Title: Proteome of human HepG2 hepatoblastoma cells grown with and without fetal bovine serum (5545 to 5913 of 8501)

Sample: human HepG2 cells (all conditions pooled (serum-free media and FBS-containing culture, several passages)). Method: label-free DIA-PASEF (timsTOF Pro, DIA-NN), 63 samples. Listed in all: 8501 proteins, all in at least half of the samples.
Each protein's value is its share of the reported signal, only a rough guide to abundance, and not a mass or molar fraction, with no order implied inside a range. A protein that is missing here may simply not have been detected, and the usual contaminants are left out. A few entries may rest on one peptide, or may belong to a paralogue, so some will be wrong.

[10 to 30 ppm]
Symbol,Name
ABHD6,Monoacylglycerol lipase ABHD6
ABR,Active breakpoint cluster region-related protein
ABTB3,Ankyrin repeat- and BTB/POZ domain-containing protein 3
ACAP2,"Arf-GAP with coiled-coil, ANK repeat and PH domain-containing protein 2"
ACSL6,Long-chain-fatty-acid--CoA ligase 6
ACTR3B,Actin-related protein 3B
ACY3,N-acyl-aromatic-L-amino acid amidohydrolase (carboxylate-forming)
AFF1,AF4/FMR2 family member 1
AGAP1,"Arf-GAP with GTPase, ANK repeat and PH domain-containing protein 1"
ALAS1,"5-aminolevulinate synthase, non-specific, mitochondrial"
ALS2,Alsin
AMBRA1,Activating molecule in BECN1-regulated autophagy protein 1
ANAPC16,Anaphase-promoting complex subunit 16
ANGPTL8,Angiopoietin-like protein 8
ANKRD46,Ankyrin repeat domain-containing protein 46
AP1S3,AP-1 complex subunit sigma-3
APPL2,DCC-interacting protein 13-beta
ARG2,"Arginase-2, mitochondrial"
ARHGEF16,Rho guanine nucleotide exchange factor 16
ARHGEF5,Rho guanine nucleotide exchange factor 5
ASAP3,"Arf-GAP with SH3 domain, ANK repeat and PH domain-containing protein 3"
ASB3,Ankyrin repeat and SOCS box protein 3
ATAD2B,ATPase family AAA domain-containing protein 2B
ATL3,Atlastin-3
B4GALT2,"Beta-1,4-galactosyltransferase 2"
BAG3,BAG family molecular chaperone regulator 3
BAG4,BAG family molecular chaperone regulator 4
BAIAP2L1,BAR/IMD domain-containing adapter protein 2-like 1
BAP1,Ubiquitin carboxyl-terminal hydrolase BAP1
BIRC2,Baculoviral IAP repeat-containing protein 2
BLTP2,Bridge-like lipid transfer protein family member 2
BLTP3A,Bridge-like lipid transfer protein family member 3A
BPGM,Bisphosphoglycerate mutase
BPIFB2,BPI fold-containing family B member 2
BRD9,Bromodomain-containing protein 9
BRMS1L,Breast cancer metastasis-suppressor 1-like protein
BTN3A2,Butyrophilin subfamily 3 member A2
C18orf32,UPF0729 protein C18orf32
CABIN1,Calcineurin-binding protein cabin-1
CACUL1,CDK2-associated and cullin domain-containing protein 1
CALM1/CALM2/CALM3,Calmodulin-1
CAMSAP2,Calmodulin-regulated spectrin-associated protein 2
CASC3,Protein CASC3
CASTOR2,Cytosolic arginine sensor for mTORC1 subunit 2
CBLL1,E3 ubiquitin-protein ligase Hakai
CCDC117,Coiled-coil domain-containing protein 117
CCDC69,Coiled-coil domain-containing protein 69
CCNT2,Cyclin-T2
CD36,Platelet glycoprotein 4
CDK11A,Cyclin-dependent kinase 11A
CDK4,Cyclin-dependent kinase 4
CDK5RAP2,CDK5 regulatory subunit-associated protein 2
CDK8,Cyclin-dependent kinase 8
CERS5,Ceramide synthase 5
CFAP298,Cilia- and flagella-associated protein 298
CHAF1A,Chromatin assembly factor 1 subunit A
CHCHD5,Coiled-coil-helix-coiled-coil-helix domain-containing protein 5
CHKB,Choline/ethanolamine kinase
CHMP2B,Charged multivesicular body protein 2b
CHMP4C,Charged multivesicular body protein 4c
CHTF18,Chromosome transmission fidelity protein 18 homolog
CISD3,"CDGSH iron-sulfur domain-containing protein 3, mitochondrial"
CMC1,COX assembly mitochondrial protein homolog
CMTM6,CKLF-like MARVEL transmembrane domain-containing protein 6
COBL,Protein cordon-bleu
COMMD9,COMM domain-containing protein 9
COQ10B,"Coenzyme Q-binding protein COQ10 homolog B, mitochondrial"
CPN2,Carboxypeptidase N subunit 2
CRLF1,Cytokine receptor-like factor 1
CROCC,Rootletin
CRYBG3,Very large A-kinase anchor protein
CTSL,Procathepsin L
DCAF16,DDB1- and CUL4-associated factor 16
DCAF5,DDB1- and CUL4-associated factor 5
DCUN1D4,DCN1-like protein 4
DDHD2,Triacylglycerol hydrolase DDHD2
DENND6A,Protein DENND6A
DFFB,DNA fragmentation factor subunit beta
DIAPH2,Protein diaphanous homolog 2
DIPK1A,Divergent protein kinase domain 1A
DLC1,Rho GTPase-activating protein 7
DNAJB6,DnaJ homolog subfamily B member 6
DNAJC12,DnaJ homolog subfamily C member 12
DNAJC30,"DnaJ homolog subfamily C member 30, mitochondrial"
DNAJC5,DnaJ homolog subfamily C member 5
DOCK6,Dedicator of cytokinesis protein 6
DPH2,2-(3-amino-3-carboxypropyl)histidine synthase subunit 2
DPY19L4,Probable C-mannosyltransferase DPY19L4
DPYSL4,Dihydropyrimidinase-related protein 4
DTX3L,E3 ubiquitin-protein ligase DTX3L
DUSP22,Dual specificity protein phosphatase 22
DVL2,Segment polarity protein dishevelled homolog DVL-2
DYNLT3,Dynein light chain Tctex-type 3
EDEM2,ER degradation-enhancing alpha-mannosidase-like protein 2
EIF4EBP2,Eukaryotic translation initiation factor 4E-binding protein 2
ELOVL2,Very long chain fatty acid elongase 2
ELP4,Elongator complex protein 4
ELP6,Elongator complex protein 6
ENDOD1,Endonuclease domain-containing 1 protein
EPM2AIP1,EPM2A-interacting protein 1
ERCC1,DNA excision repair protein ERCC-1
ERCC6L,DNA excision repair protein ERCC-6-like
ERVK-9,Endogenous retrovirus group K member 9 Pol protein
F7,Coagulation factor VII
FAM114A2,Protein FAM114A2
FAM117B,Protein FAM117B
FAM120C,Constitutive coactivator of PPAR-gamma-like protein 2
FAM210A,Protein FAM210A
FANCI,Fanconi anemia group I protein
FBXL8,F-box/LRR-repeat protein 8
FBXW8,F-box/WD repeat-containing protein 8
FGL1,Fibrinogen-like protein 1
FILIP1,Filamin-A-interacting protein 1
FIZ1,Flt3-interacting zinc finger protein 1
FKBP1B,Peptidyl-prolyl cis-trans isomerase FKBP1B
FOXA1,Hepatocyte nuclear factor 3-alpha
FOXRED2,FAD-dependent oxidoreductase domain-containing protein 2
FUT8,"Alpha-(1,6)-fucosyltransferase"
GINS1,DNA replication complex GINS protein PSF1
GJB1,Gap junction beta-1 protein
GLMP,Glycosylated lysosomal membrane protein
GMEB2,Glucocorticoid modulatory element-binding protein 2
GNA12,Guanine nucleotide-binding protein subunit alpha-12
GPATCH1,G patch domain-containing protein 1
GPX8,Probable glutathione peroxidase 8
GSE1,Genetic suppressor element 1
GSTM1,Glutathione S-transferase Mu 1
HAUS2,HAUS augmin-like complex subunit 2
HAUS8,HAUS augmin-like complex subunit 8
HERC1,Probable E3 ubiquitin-protein ligase HERC1
HGH1,Protein HGH1 homolog
HIC2,Hypermethylated in cancer 2 protein
HIP1,Huntingtin-interacting protein 1
HLCS,Biotin--protein ligase
HMGN1,Non-histone chromosomal protein HMG-14
HSD11B2,11-beta-hydroxysteroid dehydrogenase type 2
HUS1,Checkpoint protein HUS1
IFI35,Interferon-induced 35 kDa protein
IFITM3,Interferon-induced transmembrane protein 3
IFT88,Intraflagellar transport protein 88 homolog
IGF2,Insulin-like growth factor 2
IL17RB,Interleukin-17 receptor B
IL6ST,Interleukin-6 receptor subunit beta
ING3,Inhibitor of growth protein 3
INPP4A,Inositol polyphosphate-4-phosphatase type I A
INPP5A,Inositol polyphosphate-5-phosphatase A
IP6K1,Inositol hexakisphosphate kinase 1
IREB2,Iron-responsive element-binding protein 2
ITIH5,Inter-alpha-trypsin inhibitor heavy chain H5
ITM2C,Integral membrane protein 2C
KANSL1,KAT8 regulatory NSL complex subunit 1
KANSL2,KAT8 regulatory NSL complex subunit 2
KATNB1,Katanin p80 WD40 repeat-containing subunit B1
KCTD21,BTB/POZ domain-containing protein KCTD21
KCTD3,BTB/POZ domain-containing protein KCTD3
KDM3A,Lysine-specific demethylase 3A
KDM4A,Lysine-specific demethylase 4A
KDM5A,Lysine-specific demethylase 5A
KDM5C,Lysine-specific demethylase 5C
KIF1C,Kinesin-like protein KIF1C
KIF23,Kinesin-like protein KIF23
KIF3A,Kinesin-like protein KIF3A
KIF7,Kinesin-like protein KIF7
KIFC3,Kinesin-like protein KIFC3
KREMEN2,Kremen protein 2
LENG1,Leukocyte receptor cluster member 1
LMCD1,LIM and cysteine-rich domains protein 1
LRP10,Low-density lipoprotein receptor-related protein 10
LRSAM1,E3 ubiquitin-protein ligase LRSAM1
MAF1,Repressor of RNA polymerase III transcription MAF1 homolog
MAGED1,Melanoma-associated antigen D1
MAN2B2,Epididymis-specific alpha-mannosidase
MAP3K2,Mitogen-activated protein kinase kinase kinase 2
MAPK8,Mitogen-activated protein kinase 8
MARF1,Meiosis regulator and mRNA stability factor 1
MARK3,MAP/microtubule affinity-regulating kinase 3
MCL1,Induced myeloid leukemia cell differentiation protein Mcl-1
MED21,Mediator of RNA polymerase II transcription subunit 21
MED28,Mediator of RNA polymerase II transcription subunit 28
MED29,Mediator of RNA polymerase II transcription subunit 29
METTL14,N(6)-adenosine-methyltransferase non-catalytic subunit METTL14
MGA,MAX gene-associated protein
MGRN1,E3 ubiquitin-protein ligase MGRN1
MIDEAS,Mitotic deacetylase-associated SANT domain protein
MINDY3,Ubiquitin carboxyl-terminal hydrolase MINDY-3
MIOS,GATOR2 complex protein MIOS
MMS22L,Protein MMS22-like
MOB2,MOB kinase activator 2
MON1B,Vacuolar fusion protein MON1 homolog B
MORF4L2,Mortality factor 4-like protein 2
MPV17L,Mpv17-like protein
MRPL51,Large ribosomal subunit protein mL51
MST1,Hepatocyte growth factor-like protein
MTARC2,Mitochondrial amidoxime reducing component 2
MTFMT,"Methionyl-tRNA formyltransferase, mitochondrial"
MTG2,Mitochondrial ribosome-associated GTPase 2
MTHFSD,Methenyltetrahydrofolate synthase domain-containing protein
MTMR10,Myotubularin-related protein 10
MUC16,Mucin-16
MYO1A,Unconventional myosin-Ia
NAA38,"N-alpha-acetyltransferase 38, NatC auxiliary subunit"
NAALAD2,N-acetylated-alpha-linked acidic dipeptidase 2
NBEAL1,Neurobeachin-like protein 1
NCOA4,Nuclear receptor coactivator 4
NECAP1,Adaptin ear-binding coat-associated protein 1
NFKBIE,NF-kappa-B inhibitor epsilon
NHLRC3,NHL repeat-containing protein 3
NKD1,Protein naked cuticle homolog 1
NOS1AP,Carboxyl-terminal PDZ ligand of neuronal nitric oxide synthase protein
NR2F1,COUP transcription factor 1
NR2F6,Nuclear receptor subfamily 2 group F member 6
NSD2,Histone-lysine N-methyltransferase NSD2
NUDCD3,NudC domain-containing protein 3
NUFIP1,FMR1-interacting protein NUFIP1
OBSL1,Obscurin-like protein 1
ONECUT2,One cut domain family member 2
OXR1,Oxidation resistance protein 1
PAPOLG,Poly(A) polymerase gamma
PAPSS2,Bifunctional 3'-phosphoadenosine 5'-phosphosulfate synthase 2
PARP14,Protein mono-ADP-ribosyltransferase PARP14
PAXIP1,PAX-interacting protein 1
PCDHGB5,Protocadherin gamma-B5
PCMTD1,Protein-L-isoaspartate O-methyltransferase domain-containing protein 1
PCMTD2,Protein-L-isoaspartate O-methyltransferase domain-containing protein 2
PCNT,Pericentrin
PDE4DIP,Myomegalin
PDZD8,PDZ domain-containing protein 8
PEX10,Peroxisome biogenesis factor 10
PEX16,Peroxisomal membrane protein PEX16
PI4K2B,Phosphatidylinositol 4-kinase type 2-beta
PIAS4,E3 SUMO-protein ligase PIAS4
PIGBOS1,Protein PIGBOS1
PLCXD1,PI-PLC X domain-containing protein 1
PLEKHA6,Pleckstrin homology domain-containing family A member 6
POLA2,DNA polymerase alpha subunit B
POLR2D,DNA-directed RNA polymerase II subunit RPB4
POLR2M,DNA-directed RNA polymerase II subunit GRINL1A
POMGNT1,"Protein O-linked-mannose beta-1,2-N-acetylglucosaminyltransferase 1"
POP7,Ribonuclease P protein subunit p20
POT1,Protection of telomeres protein 1
PPP1R3E,Protein phosphatase 1 regulatory subunit 3E
PRKAB1,5'-AMP-activated protein kinase subunit beta-1
PRKD2,Serine/threonine-protein kinase D2
PRMT9,Protein arginine N-methyltransferase 9
PRPF39,Pre-mRNA-processing factor 39
PSMB9,Proteasome subunit beta type-9
PSME3IP1,PSME3-interacting protein
PTER,N-acetyltaurine hydrolase
PTPRS,Receptor-type tyrosine-protein phosphatase S
PUS3,tRNA pseudouridine(38/39) synthase
PYCR3,Pyrroline-5-carboxylate reductase 3
QRICH1,Transcriptional regulator QRICH1
RAF1,RAF proto-oncogene serine/threonine-protein kinase
RALBP1,RalA-binding protein 1
RAMAC,RNA guanine-N7 methyltransferase activating subunit
RAP2A,Ras-related protein Rap-2a
RASL10B,Ras-like protein family member 10B
RASSF4,Ras association domain-containing protein 4
RAVER2,Ribonucleoprotein PTB-binding 2
RBM45,RNA-binding protein 45
RBM4B,RNA-binding protein 4B
RCAN1,Calcipressin-1
RCOR2,REST corepressor 2
RELL1,RELT-like protein 1
RERE,Arginine-glutamic acid dipeptide repeats protein
RHBDD3,Rhomboid domain-containing protein 3
RPL26,Large ribosomal subunit protein uL24
RSAD1,"Radical S-adenosyl methionine domain-containing protein 1, mitochondrial"
RWDD4,RWD domain-containing protein 4
RXRA,Retinoic acid receptor RXR-alpha
RYBP,RING1 and YY1-binding protein
SAG,S-arrestin
SELENOF,Selenoprotein F
SERINC3,Serine incorporator 3
SGF29,SAGA-associated factor 29
SGSH,N-sulphoglucosamine sulphohydrolase
SH2D4A,SH2 domain-containing protein 4A
SH3PXD2B,SH3 and PX domain-containing protein 2B
SLC19A1,Reduced folate transporter
SLC25A21,Mitochondrial 2-oxodicarboxylate carrier
SLC25A43,Solute carrier family 25 member 43
SLC25A46,Mitochondrial outer membrane protein SLC25A46
SLC26A2,Sulfate transporter
SLC30A5,Proton-coupled zinc antiporter SLC30A5
SLC35D2,Nucleotide sugar transporter SLC35D2
SLC38A7,Sodium-coupled neutral amino acid transporter 7
SLC39A10,Zinc transporter ZIP10
SLC66A2,Solute carrier family 66 member 2
SLC6A8,Sodium- and chloride-dependent creatine transporter 1
SMAP,Small acidic protein
SMG5,Nonsense-mediated mRNA decay factor SMG5
SMG6,Telomerase-binding protein EST1A
SMG7,Nonsense-mediated mRNA decay factor SMG7
SNRNP27,U4/U6.U5 small nuclear ribonucleoprotein 27 kDa protein
SNX24,Sorting nexin-24
SPTY2D1,Protein SPT2 homolog
SREK1IP1,Protein SREK1IP1
SS18,Protein SSXT
SSH3,Protein phosphatase Slingshot homolog 3
ST3GAL2,"CMP-N-acetylneuraminate-beta-galactosamide-alpha-2,3-sialyltransferase 2"
STIM2,Stromal interaction molecule 2
STK25,Serine/threonine-protein kinase 25
STK35,Serine/threonine-protein kinase 35
STK38,Serine/threonine-protein kinase 38
SYNJ1,Synaptojanin-1
SYS1,Protein SYS1 homolog
TAB3,TGF-beta-activated kinase 1 and MAP3K7-binding protein 3
TADA1,Transcriptional adapter 1
TANGO6,Transport and Golgi organization protein 6 homolog
TARS3,"Threonine--tRNA ligase 2, cytoplasmic"
TASOR2,Protein TASOR 2
TBPL1,TATA box-binding protein-like 1
TCF20,Transcription factor 20
TCF25,Ribosome quality control complex subunit TCF25
TDRP,Testis development-related protein
TECPR2,Tectonin beta-propeller repeat-containing protein 2
TFR2,Transferrin receptor protein 2
TGFBR1,TGF-beta receptor type-1
TIMELESS,Protein timeless homolog
TLK1,Serine/threonine-protein kinase tousled-like 1
TMEM101,Transmembrane protein 101
TMEM123,Porimin
TMEM161A,Transmembrane protein 161A
TMEM18,Transmembrane protein 18
TMEM254,Transmembrane protein 254
TMEM94,Transmembrane protein 94
TNRC6B,Trinucleotide repeat-containing gene 6B protein
TONSL,Tonsoku-like protein
TPRG1L,Tumor protein p63-regulated gene 1-like protein
TRAM2,Translocating chain-associated membrane protein 2
TRIM32,E3 ubiquitin-protein ligase TRIM32
TRIO,Triple functional domain protein
TTC33,Tetratricopeptide repeat protein 33
TYW1,S-adenosyl-L-methionine-dependent tRNA 4-demethylwyosine synthase TYW1
UBAC1,Ubiquitin-associated domain-containing protein 1
UBAP1,Ubiquitin-associated protein 1
UBN2,Ubinuclein-2
UBR1,E3 ubiquitin-protein ligase UBR1
UBR2,E3 ubiquitin-protein ligase UBR2
UBXN6,UBX domain-containing protein 6
UEVLD,Ubiquitin-conjugating enzyme E2 variant 3
UGGT2,UDP-glucose:glycoprotein glucosyltransferase 2
UIMC1,BRCA1-A complex subunit RAP80
UPF3A,Regulator of nonsense transcripts 3A
USP32,Ubiquitin carboxyl-terminal hydrolase 32
VEZF1,Vascular endothelial zinc finger 1
WBP4,WW domain-binding protein 4
WDR20,WD repeat-containing protein 20
WDR59,GATOR2 complex protein WDR59
WIPI2,WD repeat domain phosphoinositide-interacting protein 2
WRAP53,Telomerase Cajal body protein 1
WWP2,NEDD4-like E3 ubiquitin-protein ligase WWP2
YAF2,YY1-associated factor 2
YEATS2,YEATS domain-containing protein 2
ZFTRAF1,Zinc finger TRAF-type-containing protein 1
ZFYVE16,Zinc finger FYVE domain-containing protein 16
ZFYVE21,Zinc finger FYVE domain-containing protein 21
ZKSCAN1,Zinc finger protein with KRAB and SCAN domains 1
ZMAT2,Zinc finger matrin-type protein 2
ZNF189,Zinc finger protein 189
ZNF48,Zinc finger protein 48
ZNF516,Zinc finger protein 516
ZNF556,Zinc finger protein 556
ZNF644,Zinc finger protein 644
ZNF668,Zinc finger protein 668
ZNF689,Zinc finger protein 689
ZNF771,Zinc finger protein 771
ZNF800,Zinc finger protein 800
ZZEF1,Zinc finger ZZ-type and EF-hand domain-containing protein 1